Title: NUDT9, ADP-ribose pyrophosphatase, mitochondrial, Macaca fascicularis [G7P5V5]

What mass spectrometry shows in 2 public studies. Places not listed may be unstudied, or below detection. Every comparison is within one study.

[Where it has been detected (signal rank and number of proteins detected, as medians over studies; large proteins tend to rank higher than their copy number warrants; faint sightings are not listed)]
• cerebral cortex — no. 2400 of 5300 (1 study)
• spinal cord — no. 2500 of 5200 (1 study)

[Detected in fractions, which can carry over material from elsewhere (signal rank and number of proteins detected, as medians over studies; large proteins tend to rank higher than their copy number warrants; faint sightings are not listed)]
• cerebral cortex, synaptosomes — no. 1400 of 7900 (1 study)